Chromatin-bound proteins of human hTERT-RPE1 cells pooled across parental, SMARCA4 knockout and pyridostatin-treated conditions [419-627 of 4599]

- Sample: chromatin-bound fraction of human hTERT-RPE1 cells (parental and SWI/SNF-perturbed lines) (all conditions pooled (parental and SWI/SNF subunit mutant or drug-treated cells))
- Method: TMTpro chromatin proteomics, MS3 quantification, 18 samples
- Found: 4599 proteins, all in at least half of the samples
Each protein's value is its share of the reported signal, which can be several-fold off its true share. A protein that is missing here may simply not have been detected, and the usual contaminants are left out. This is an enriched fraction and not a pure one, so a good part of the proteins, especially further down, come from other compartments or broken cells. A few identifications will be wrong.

Unhealthy ribosome biogenesis protein 2 homolog (URB2): 0.052%; Stalled ribosome sensor GCN1 (GCN1): 0.052%; Eukaryotic translation initiation factor 3 subunit L (EIF3L): 0.052%; T-complex protein 1 subunit theta (CCT8): 0.052%; Ribosome biogenesis protein BOP1 (BOP1): 0.052%; Caveolae-associated protein 1 (CAVIN1): 0.052%; Small ribosomal subunit protein eS8 (RPS8): 0.052%; Kinase D-interacting substrate of 220 kDa (KIDINS220): 0.052%; Bcl-2-associated transcription factor 1 (BCLAF1): 0.052%; mRNA export factor RAE1 (RAE1): 0.051%; WD repeat-containing protein 75 (WDR75): 0.051%; Heat shock 70 kDa protein 1B (HSPA1B): 0.051%; Protein virilizer homolog (VIRMA): 0.051%; Transmembrane protein 43 (TMEM43): 0.051%; T-complex protein 1 subunit beta (CCT2): 0.051%; Trifunctional enzyme subunit beta, mitochondrial (HADHB): 0.051%; L-lactate dehydrogenase A chain (LDHA): 0.051%; Host cell factor 1 (HCFC1): 0.051%; Transcription termination factor 2 (TTF2): 0.051%; Uveal autoantigen with coiled-coil domains and ankyrin repeats (UACA): 0.05%; Zinc finger protein 644 (ZNF644): 0.05%; Non-selective voltage-gated ion channel VDAC2 (VDAC2): 0.05%; ATPase family AAA domain-containing protein 3A (ATAD3A): 0.05%; ATP-dependent RNA helicase DDX54 (DDX54): 0.05%; E3 ubiquitin-protein ligase UHRF1 (UHRF1): 0.05%.
Heterogeneous nuclear ribonucleoprotein H2 (HNRNPH2): 0.05%; Histone H1.4 (H1-4): 0.05%; Lysine-specific demethylase 5A (KDM5A): 0.05%; Cytochrome b-c1 complex subunit 1, mitochondrial (UQCRC1): 0.05%; RNA-binding protein 15 (RBM15): 0.049%; Cleavage and polyadenylation specificity factor subunit 3 (CPSF3): 0.049%; Crooked neck-like protein 1 (CRNKL1): 0.049%; Sphingomyelin phosphodiesterase 4 (SMPD4): 0.049%; Pre-mRNA-splicing factor SYF1 (XAB2): 0.049%; Histone-lysine N-methyltransferase SETD2 (SETD2): 0.049%; Extended synaptotagmin-1 (ESYT1): 0.049%; RNA-binding protein 39 (RBM39): 0.049%; Exportin-1 (XPO1): 0.049%; Bromodomain adjacent to zinc finger domain protein 2A (BAZ2A): 0.049%; Probable ATP-dependent RNA helicase DDX6 (DDX6): 0.049%; Ubiquitin carboxyl-terminal hydrolase 36 (USP36): 0.049%; MKI67 FHA domain-interacting nucleolar phosphoprotein (NIFK): 0.049%; Dystonin (DST): 0.048%; Nuclear pore glycoprotein p62 (NUP62): 0.048%; Small nuclear ribonucleoprotein-associated proteins B and B' (SNRPB): 0.048%; Exosome complex exonuclease RRP44 (DIS3): 0.048%; Ubiquitin carboxyl-terminal hydrolase 39 (USP39): 0.048%; Neuropilin-1 (NRP1): 0.048%; Calcium homeostasis endoplasmic reticulum protein (CHERP): 0.048%; Flotillin-1 (FLOT1): 0.048%.
Protein SDA1 homolog (SDAD1): 0.047%; Ribosomal RNA small subunit methyltransferase NEP1 (EMG1): 0.047%; Lysine-specific demethylase 2A (KDM2A): 0.047%; Small ribosomal subunit protein uS3 (RPS3): 0.047%; Zinc finger and BTB domain-containing protein 38 (ZBTB38): 0.047%; NK-tumor recognition protein (NKTR): 0.047%; Polyadenylate-binding protein 1 (PABPC1): 0.047%; Small ribosomal subunit protein eS12 (RPS12): 0.047%; pre-mRNA 3' end processing protein WDR33 (WDR33): 0.047%; Bystin (BYSL): 0.047%; Unconventional myosin-Ie (MYO1E): 0.047%; Eukaryotic translation initiation factor 2A (EIF2A): 0.047%; Basement membrane-specific heparan sulfate proteoglycan core protein (HSPG2): 0.047%; U5 small nuclear ribonucleoprotein 40 kDa protein (SNRNP40): 0.047%; Serine/threonine-protein kinase VRK2 (VRK2): 0.047%; RNA-binding protein PNO1 (PNO1): 0.047%; Solute carrier family 25 member 3 (SLC25A3): 0.047%; Nuclear autoantigen Sp-100 (SP100): 0.046%; Band 4.1-like protein 2 (EPB41L2): 0.046%; Transketolase (TKT): 0.046%; Scaffold attachment factor B1 (SAFB): 0.046%; Chromatin assembly factor 1 subunit B (CHAF1B): 0.046%; Nucleoporin SEH1 (SEH1L): 0.046%; Lamina-associated polypeptide 2, isoform alpha (TMPO): 0.046%; Supervillin (SVIL): 0.046%.
RNA polymerase-associated protein CTR9 homolog (CTR9): 0.046%; DNA (cytosine-5)-methyltransferase 1 (DNMT1): 0.046%; ATP-dependent DNA helicase DDX31 (DDX31): 0.046%; Eukaryotic translation initiation factor 5B (EIF5B): 0.045%; Eukaryotic translation initiation factor 3 subunit A (EIF3A): 0.045%; PHD finger protein 14 (PHF14): 0.045%; U4/U6 small nuclear ribonucleoprotein Prp3 (PRPF3): 0.045%; Cohesin subunit SA-2 (STAG2): 0.045%; Splicing factor U2AF 65 kDa subunit (U2AF2): 0.045%; Pre-mRNA-splicing regulator WTAP (WTAP): 0.045%; Protein Wiz (WIZ): 0.045%; G-rich sequence factor 1 (GRSF1): 0.045%; Hexokinase-1 (HK1): 0.045%; La-related protein 7 (LARP7): 0.045%; Cullin-4B (CUL4B): 0.045%; Mis18-binding protein 1 (MIS18BP1): 0.045%; mRNA export factor GLE1 (GLE1): 0.045%; Amino acid transporter heavy chain SLC3A2 (SLC3A2): 0.045%; Luc7-like protein 3 (LUC7L3): 0.044%; ATP-dependent DNA helicase Q1 (RECQL): 0.044%; Catenin delta-1 (CTNND1): 0.044%; Histone-lysine N-methyltransferase EHMT1 (EHMT1): 0.044%; Splicing factor U2AF 35 kDa subunit (U2AF1): 0.044%; N-acylneuraminate cytidylyltransferase (CMAS): 0.044%; Bifunctional glutamate/proline--tRNA ligase (EPRS1): 0.044%.
Helicase MOV-10 (MOV10): 0.044%; Probable ATP-dependent RNA helicase DDX56 (DDX56): 0.044%; Eukaryotic translation initiation factor 3 subunit C-like protein (EIF3CL): 0.044%; RuvB-like 2 (RUVBL2): 0.044%; T-complex protein 1 subunit alpha (TCP1): 0.044%; ATP-dependent RNA helicase DDX39A (DDX39A): 0.044%; Ras-related protein Rab-7a (RAB7A): 0.044%; Nuclear cap-binding protein subunit 3 (NCBP3): 0.044%; Transmembrane emp24 domain-containing protein 10 (TMED10): 0.043%; LEM domain-containing protein 2 (LEMD2): 0.043%; AT-rich interactive domain-containing protein 4B (ARID4B): 0.043%; SAP domain-containing ribonucleoprotein (SARNP): 0.043%; Pleiotropic regulator 1 (PLRG1): 0.043%; NHP2-like protein 1 (SNU13): 0.043%; Small ribosomal subunit protein uS5 (RPS2): 0.043%; Peptidyl-prolyl cis-trans isomerase E (PPIE): 0.043%; Large ribosomal subunit protein uL2 (RPL8): 0.043%; Borealin (CDCA8): 0.043%; ATP-dependent DNA/RNA helicase DHX36 (DHX36): 0.043%; Nucleoporin p58/p45 (NUP58): 0.043%; Tight junction protein 1 (TJP1): 0.043%; Large ribosomal subunit protein eL24 (RPL24): 0.043%; Ribosome biogenesis protein WDR12 (WDR12): 0.043%; Caldesmon (CALD1): 0.043%; ATP-dependent RNA helicase DDX42 (DDX42): 0.042%.
Protein transport protein Sec23A (SEC23A): 0.042%; Malectin (MLEC): 0.042%; Probable ATP-dependent RNA helicase DHX37 (DHX37): 0.042%; RNA-binding protein 12B (RBM12B): 0.042%; Death-inducer obliterator 1 (DIDO1): 0.042%; Cullin-4A (CUL4A): 0.042%; Cytochrome c oxidase subunit 5B, mitochondrial (COX5B): 0.042%; High mobility group protein B1 (HMGB1): 0.042%; Malate dehydrogenase, mitochondrial (MDH2): 0.042%; Protein disulfide-isomerase (P4HB): 0.042%; ATP-binding cassette sub-family F member 2 (ABCF2): 0.042%; Probable ATP-dependent RNA helicase DDX41 (DDX41): 0.042%; Pre-mRNA-processing factor 17 (CDC40): 0.042%; Poly(U)-binding-splicing factor PUF60 (PUF60): 0.042%; Mitochondrial inner membrane m-AAA protease component AFG3L2 (AFG3L2): 0.042%; Unconventional myosin-VI (MYO6): 0.042%; 2-oxoglutarate dehydrogenase complex component E1 (OGDH): 0.042%; T-complex protein 1 subunit gamma (CCT3): 0.041%; Major centromere autoantigen B (CENPB): 0.041%; NADH dehydrogenase [ubiquinone] flavoprotein 2, mitochondrial (NDUFV2): 0.041%; Structural maintenance of chromosomes protein 4 (SMC4): 0.041%; Cadherin-2 (CDH2): 0.041%; Barrier-to-autointegration factor (BANF1): 0.041%; Lysine-specific histone demethylase 1A (KDM1A): 0.041%; U3 small nucleolar RNA-associated protein 6 homolog (UTP6): 0.041%.
Serrate RNA effector molecule homolog (SRRT): 0.041%; Transcription factor 20 (TCF20): 0.041%; Bromodomain-containing protein 2 (BRD2): 0.041%; Early endosome antigen 1 (EEA1): 0.041%; mRNA turnover protein 4 homolog (MRTO4): 0.041%; Targeting protein for Xklp2 (TPX2): 0.041%; Set1/Ash2 histone methyltransferase complex subunit ASH2 (ASH2L): 0.041%; Poly(A)-specific ribonuclease PARN (PARN): 0.04%; Chromodomain-helicase-DNA-binding protein 1 (CHD1): 0.04%; Protocadherin Fat 1 (FAT1): 0.04%; Nucleolar protein 9 (NOP9): 0.04%; WD repeat-containing protein 74 (WDR74): 0.04%; ATP-citrate synthase (ACLY): 0.04%; Tuftelin-interacting protein 11 (TFIP11): 0.04%; Cleavage and polyadenylation specificity factor subunit 7 (CPSF7): 0.04%; Fatty acid synthase (FASN): 0.04%; Nck-associated protein 1 (NCKAP1): 0.04%; RNA-binding protein with serine-rich domain 1 (RNPS1): 0.04%; V-type proton ATPase 116 kDa subunit a 1 (ATP6V0A1): 0.04%; Eukaryotic translation initiation factor 5A-1 (EIF5A): 0.04%; Polypeptide N-acetylgalactosaminyltransferase 2 (GALNT2): 0.04%; Probable RNA-binding protein 19 (RBM19): 0.04%; Sorting and assembly machinery component 50 homolog (SAMM50): 0.04%; Methyl-CpG-binding protein 2 (MECP2): 0.039%; Peptidyl-prolyl cis-trans isomerase G (PPIG): 0.039%.
Golgin subfamily A member 2 (GOLGA2): 0.039%; Aladin (AAAS): 0.039%; Mitochondrial proton/calcium exchanger protein (LETM1): 0.039%; Protein RCC2 (RCC2): 0.039%; Integrin beta-1 (ITGB1): 0.039%; SH3 domain-binding protein 4 (SH3BP4): 0.039%; E3 ubiquitin-protein ligase UHRF2 (UHRF2): 0.039%; Very-long-chain enoyl-CoA reductase (TECR): 0.039%; Large ribosomal subunit protein eL13 (RPL13): 0.039%; Protein SCAF11 (SCAF11): 0.039%; BOS complex subunit NOMO2 (NOMO2): 0.039%; Periodic tryptophan protein 2 homolog (PWP2): 0.039%; Zinc finger CCCH-type antiviral protein 1 (ZC3HAV1): 0.038%; Metastasis-associated protein MTA2 (MTA2): 0.038%; Vesicle-associated membrane protein-associated protein A (VAPA): 0.038%; Translocation protein SEC63 homolog (SEC63): 0.038%; Large ribosomal subunit protein uL18 (RPL5): 0.038%; Far upstream element-binding protein 2 (KHSRP): 0.038%; Leucine-rich repeat and WD repeat-containing protein 1 (LRWD1): 0.038%; General transcription factor 3C polypeptide 1 (GTF3C1): 0.038%; Small ribosomal subunit protein eS6 (RPS6): 0.038%; Small ribosomal subunit protein uS2 (RPSA): 0.038%; U3 small nucleolar RNA-associated protein 18 homolog (UTP18): 0.038%; SWI/SNF-related matrix-associated actin-dependent regulator of chromatin subfamily E member 1 (SMARCE1): 0.038%; Suppressor of SWI4 1 homolog (PPAN): 0.038%.
Eukaryotic translation initiation factor 2 subunit 1 (EIF2S1): 0.038%; Bromodomain-containing protein 1 (BRD1): 0.038%; Proliferating cell nuclear antigen (PCNA): 0.038%; Small ribosomal subunit protein mS29 (DAP3): 0.038%; Eukaryotic peptide chain release factor subunit 1 (ETF1): 0.038%; Sideroflexin-1 (SFXN1): 0.038%; Ribosomal RNA-processing protein 8 (RRP8): 0.038%; Unconventional myosin-Va (MYO5A): 0.038%; Thrombospondin-1 (THBS1): 0.037%.